# Right ventricular metabolites in monocrotaline-treated versus control rats

Monocrotaline is a pyrrolizidine alkaloid that damages the pulmonary vascular endothelium of rats, producing pulmonary arterial hypertension and, over weeks, right ventricular hypertrophy and failure. This comparison sets the right ventricular free wall of male rats given monocrotaline plus vehicle against that of untreated controls, measured by untargeted LC-MS in positive ion mode.

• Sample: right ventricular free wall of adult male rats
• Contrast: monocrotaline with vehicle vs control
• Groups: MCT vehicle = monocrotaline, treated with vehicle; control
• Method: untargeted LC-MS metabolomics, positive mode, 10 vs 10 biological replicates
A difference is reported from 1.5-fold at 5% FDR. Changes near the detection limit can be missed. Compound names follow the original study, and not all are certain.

Of 735 compounds tested, 113 were higher and 100 lower in “MCT vehicle” than in “control”.

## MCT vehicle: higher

| Molecule | Fold | Replicates agreeing |
| --- | --- | --- |
| Taurodeoxycholic acid | 16× | 10/10 |
| dTMP | 6.7× | 10/10 |
| Pyruvic acid | 5.5× | 10/10 |
| S-(1,2-Dicarboxyethyl)glutathione | 4.9× | 10/10 |
| p-Cresol glucuronide (tentative) | 4.8× | 9/10 |
| SM 18:0;O2/22:0 (tentative) | 4.5× | 10/10 |
| N-Acetyl-1-methylhistidine (tentative) | 4.5× | 10/10 |
| Putrescine | 4.4× | 10/10 |
| 2-Methylcitric acid or Homocitric acid | 3.6× | 10/10 |
| Formiminoglutamic acid | 3.5× | 10/10 |
| Homostachydrine (tentative) | 3.5× | 9/10 |
| UDP-glucuronic acid | 3.4× | 10/10 |
| Bilirubin | 3.3× | 10/10 |
| Mannonic acid (tentative) | 3.2× | 10/10 |
| Ascorbic acid | 3.1× | 10/10 |
| beta-Citrylglutamic acid | 3.1× | 10/10 |
| Taurohyodeoxycholic acid | 3.1× | 10/10 |
| 2-Hydroxyisovaleric acid | 3× | 10/10 |
| PG 18:0/18:1 | 3× | 10/10 |
| 5-Methyluridine | 3× | 10/10 |
| HexCer 18:1;O2/16:0 | 2.9× | 10/10 |
| 3-Hydroxyisobutyric acid | 2.9× | 10/10 |
| AICAR | 2.8× | 10/10 |
| N1-Acetylspermidine or N8-Acetylspermidine | 2.8× | 10/10 |
| Cer 18:0;O2/16:0 | 2.8× | 10/10 |
| 2-Hydroxybutyric acid or 2-Hydroxyisobutyric acid | 2.8× | 10/10 |
| N-Acetylaspartylglutamic acid | 2.7× | 10/10 |
| 3-Amino-2-piperidone | 2.7× | 10/10 |
| Cysteinylglycine | 2.7× | 10/10 |
| N-Acetylphenylalanine | 2.5× | 10/10 |
| Acisoga | 2.4× | 10/10 |
| CMP | 2.4× | 10/10 |
| Erythronic acid (tentative) | 2.4× | 10/10 |
| C-Glycosyltryptophan | 2.4× | 10/10 |
| CDP | 2.4× | 9/10 |
| N-Acetyl-beta-alanine | 2.4× | 10/10 |
| gamma-Glutamylmethionine | 2.4× | 10/10 |
| SM 18:2;O2/24:2 (tentative) | 2.3× | 10/10 |
| Glutathione | 2.3× | 10/10 |
| Spermidine | 2.3× | 10/10 |
| N-Acetylglucosamine 1-phosphate | 2.3× | 10/10 |
| gamma-Glutamyl-epsilon-lysine | 2.2× | 10/10 |
| N-Acetyltyrosine | 2.2× | 10/10 |
| 5-(Galactosylhydroxy)lysine | 2.2× | 10/10 |
| Sphinganine | 2.2× | 10/10 |
| Ophthalmic acid | 2.2× | 10/10 |
| Galactonic acid | 2.2× | 10/10 |
| 7-Methylguanine | 2.2× | 10/10 |
| Glutaric acid | 2.2× | 9/10 |
| 3-Hydroxyadipic acid | 2.2× | 9/10 |
| N-Acetylglucosamine or N-Acetylgalactosamine | 2.1× | 10/10 |
| N-Acetylglucosamine 6-phosphate | 2.1× | 10/10 |
| Cer 35:1;O2 (tentative) | 2.1× | 9/10 |
| 1-Carboxyethylphenylalanine | 2.1× | 10/10 |
| 12-HHTrE | 2.1× | 9/10 |
| HexCer 18:1;O2/18:0 | 2× | 10/10 |
| gamma-Glutamylvaline | 2× | 10/10 |
| p-Cresol sulfate | 2× | 9/10 |
| Thymine | 2× | 8/10 |
| dAMP | 2× | 10/10 |
| Phenyllactic acid | 2× | 8/10 |
| SM 38:0;O2 (tentative) | 2× | 9/10 |
| N-Acetylcitrulline | 2× | 10/10 |
| Cer 18:1;O2/16:0 | 1.9× | 10/10 |
| N4-Acetylcytidine | 1.9× | 10/10 |
| N-Acetyl-3-methylhistidine (tentative) | 1.9× | 10/10 |
| SM 18:2;O2/23:1 (tentative) | 1.9× | 9/10 |
| gamma-Glutamylisoleucine (tentative) | 1.9× | 10/10 |
| 1-Carboxyethyltyrosine | 1.9× | 10/10 |
| 2,3-Dihydroxybutyric acid | 1.9× | 10/10 |
| Pipecolic acid | 1.9× | 10/10 |
| 5-Methyl-2'-deoxycytidine | 1.9× | 10/10 |
| Prolylhydroxyproline | 1.9× | 10/10 |
| Sphingosine | 1.9× | 10/10 |
| UMP | 1.9× | 10/10 |
| CDP-choline | 1.8× | 10/10 |
| 3-Hydroxydodecanoic acid | 1.8× | 7/10 |
| Uric acid | 1.8× | 10/10 |
| Phosphoethanolamine | 1.8× | 10/10 |
| UDP-N-acetylglucosamine or UDP-N-acetylgalactosamine | 1.8× | 10/10 |
| Guanine | 1.8× | 9/10 |
| Cer 18:2;O2/16:0 (tentative) | 1.8× | 10/10 |
| PC 14:0/20:4 (tentative) | 1.8× | 10/10 |
| Aspartic acid | 1.8× | 9/10 |
| SM 18:0;O2/16:0 (tentative) | 1.8× | 10/10 |
| 1-Methylhistidine | 1.8× | 9/10 |
| Glucuronic acid | 1.8× | 10/10 |
| gamma-Glutamylphenylalanine | 1.7× | 10/10 |
| 3-Hydroxybutyric acid | 1.7× | 8/10 |
| SM 42:3;O2 (tentative) | 1.7× | 10/10 |
| Lyxonic acid | 1.7× | 10/10 |
| PE 18:0/18:1 | 1.7× | 10/10 |
| CDP-ethanolamine | 1.7× | 10/10 |
| Thymidine | 1.7× | 10/10 |
| Sedoheptulose 7-phosphate | 1.7× | 10/10 |
| SM 41:2;O2 (tentative) | 1.6× | 10/10 |
| dCMP | 1.6× | 9/10 |
| SM 18:1;O2/24:1 or SM 18:2;O2/24:0 (tentative) | 1.6× | 10/10 |
| SM 18:2;O2/16:0 or SM 18:1;O2/16:1 (tentative) | 1.6× | 10/10 |
| SM 36:0;O2 (tentative) | 1.6× | 10/10 |
| Orotic acid | 1.6× | 9/10 |
| Deoxyinosine | 1.6× | 9/10 |
| PC 18:0/22:6 | 1.6× | 10/10 |
| 3-Methylcytidine | 1.6× | 8/10 |
| SM 18:1;O2/16:0;O | 1.6× | 8/10 |
| S-Methylglutathione | 1.5× | 9/10 |
| 4-Hydroxyphenyllactic acid | 1.5× | 9/10 |
| Cer 42:3;O2 (tentative) | 1.5× | 10/10 |
| PE 16:0/22:6 (tentative) | 1.5× | 10/10 |
| N1-Methyl-2-pyridone-5-carboxamide | 1.5× | 9/10 |
| Urea | 1.5× | 10/10 |
| 2,4-Dihydroxybutyric acid | 1.5× | 10/10 |
| Ornithine | 1.5× | 10/10 |

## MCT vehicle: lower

| Name | Fold | Replicates agreeing |
| --- | --- | --- |
| PE 18:2_18:2 (tentative) | 6.1× | 10/10 |
| 4-Guanidinobutanoic acid | 4.3× | 10/10 |
| PE 18:2/20:4 (tentative) | 4× | 10/10 |
| S-Methylmethionine | 3.7× | 10/10 |
| N-Methyl-GABA | 3.5× | 10/10 |
| LPE 18:2 (tentative) | 3.3× | 10/10 |
| Indolepropionic acid | 3.2× | 8/10 |
| PC 18:2/18:2 | 3.2× | 10/10 |
| CAR 18:3 (tentative) | 3.1× | 9/10 |
| PC 18:2/18:3 (tentative) | 3.1× | 10/10 |
| IMP | 2.9× | 9/10 |
| PC 16:1/18:3 (tentative) | 2.9× | 10/10 |
| N6-Acetyllysine | 2.8× | 10/10 |
| Indoleacrylic acid | 2.6× | 8/10 |
| Anserine | 2.6× | 10/10 |
| PG 16:0_18:2 | 2.6× | 10/10 |
| alpha-CEHC sulfate | 2.6× | 10/10 |
| DG 16:0_18:3 (tentative) | 2.6× | 9/10 |
| FA 22:3 (tentative) | 2.6× | 9/10 |
| DG 18:2_18:3 (tentative) | 2.6× | 9/10 |
| Linoleic acid | 2.5× | 10/10 |
| MG 18:3 | 2.5× | 10/10 |
| LPC 18:2 | 2.5× | 10/10 |
| Fructosyllysine | 2.4× | 9/10 |
| Cysteine-glutathione disulfide | 2.4× | 8/10 |
| myo-Inositol | 2.4× | 10/10 |
| Carnosine | 2.4× | 10/10 |
| FA 24:6 | 2.3× | 10/10 |
| PE 18:1/18:2 (tentative) | 2.3× | 10/10 |
| CAR 18:2 (tentative) | 2.3× | 9/10 |
| LPC 18:3 (tentative) | 2.3× | 10/10 |
| N-Acetylneuraminic acid | 2.3× | 10/10 |
| MG 18:2 | 2.2× | 10/10 |
| PC P-16:0/18:2 (tentative) | 2.2× | 10/10 |
| Methylsuccinic acid | 2.2× | 10/10 |
| 3-Phenylpropanoic acid | 2.2× | 8/10 |
| 4-Ethylphenyl sulfate | 2.2× | 9/10 |
| N6-Carboxymethyllysine | 2.2× | 10/10 |
| MG 16:1 (tentative) | 2.1× | 9/10 |
| MG 14:0 | 2.1× | 9/10 |
| Catechol sulfate | 2.1× | 10/10 |
| FA 18:3 | 2× | 10/10 |
| CAR 3:0;DC | 2× | 10/10 |
| Homoarginine | 2× | 10/10 |
| Oleic acid or Vaccenic acid | 2× | 9/10 |
| Hydroxytrimethyllysine (tentative) | 2× | 10/10 |
| DG 18:2_18:2 (tentative) | 2× | 9/10 |
| PC 18:2/20:4 (tentative) | 2× | 10/10 |
| MG 18:1 | 2× | 9/10 |
| CAR 2:0 | 1.9× | 10/10 |
| Adenosine | 1.9× | 10/10 |
| CAR 18:1 | 1.9× | 9/10 |
| Succinylcarnitine | 1.9× | 10/10 |
| MG 16:0 | 1.9× | 10/10 |
| Pantetheine | 1.9× | 9/10 |
| 2,6-Dihydroxybenzoic acid | 1.9× | 9/10 |
| Histamine | 1.9× | 9/10 |
| Hydroquinone sulfate | 1.9× | 8/10 |
| Glucose | 1.9× | 8/10 |
| 4-Vinylphenol sulfate | 1.9× | 8/10 |
| Adenine | 1.8× | 10/10 |
| PE 16:0/18:2 | 1.8× | 10/10 |
| Glutamine | 1.8× | 10/10 |
| Hexanoyltaurine | 1.8× | 10/10 |
| Palmitoleic acid | 1.8× | 9/10 |
| Stearidonic acid | 1.8× | 8/10 |
| MG 20:2 | 1.8× | 10/10 |
| Linoleoyl ethanolamide | 1.8× | 10/10 |
| EPA | 1.7× | 9/10 |
| DG 16:1_18:2 (tentative) | 1.7× | 9/10 |
| Adenosine 3',5'-diphosphate | 1.7× | 10/10 |
| DG 18:1_18:2 | 1.7× | 9/10 |
| LPE 18:1 | 1.7× | 10/10 |
| N,N,N-Trimethyl-alanylproline betaine | 1.7× | 10/10 |
| Acetyl-CoA | 1.7× | 8/10 |
| Arginine | 1.7× | 10/10 |
| SM 38:2;O2 (tentative) | 1.7× | 10/10 |
| PE P-16:0/18:2 (tentative) | 1.6× | 10/10 |
| PI 18:1/20:4 (tentative) | 1.6× | 10/10 |
| DG 16:0_18:2 (tentative) | 1.6× | 9/10 |
| FA 19:1 | 1.6× | 9/10 |
| Methylguanidine | 1.6× | 10/10 |
| CAR 3:0 | 1.6× | 8/10 |
| 3-Phosphoglyceric acid | 1.6× | 9/10 |
| LPC 16:1 (tentative) | 1.6× | 9/10 |
| SM 38:1;O2 (tentative) | 1.6× | 10/10 |
| 2-Aminophenol sulfate | 1.6× | 10/10 |
| PC 18:0/18:2 (tentative) | 1.6× | 10/10 |
| LPI 18:2 (tentative) | 1.6× | 10/10 |
| Citrulline | 1.6× | 9/10 |
| Palmitic acid | 1.6× | 9/10 |
| PE 18:0/18:2 (tentative) | 1.6× | 10/10 |
| alpha-Tocotrienol | 1.6× | 8/10 |
| 13-HODE or 9-HODE | 1.6× | 10/10 |
| FA 17:1 | 1.6× | 9/10 |
| CAR 4:1 | 1.6× | 10/10 |
| Ethylmalonic acid | 1.5× | 10/10 |
| 3'-Dephospho-acetyl-CoA | 1.5× | 9/10 |
| FA 20:2 | 1.5× | 9/10 |
| PI 16:0/18:2 | 1.5× | 10/10 |

Linoleic acid and many linoleate-containing lipids are lower in the diseased ventricle, including PE 18:2_18:2, PC 18:2/18:2, LPC 18:2 and LPE 18:2, as are the muscle dipeptides carnosine and anserine. Among the increases are bile acids such as taurodeoxycholic and taurohyodeoxycholic acid, along with bilirubin, pyruvate and putrescine. Ventricular tissue holds blood, and monocrotaline also injures the liver, so the rise in bile acids and bilirubin may stem from the circulation rather than from the heart muscle itself.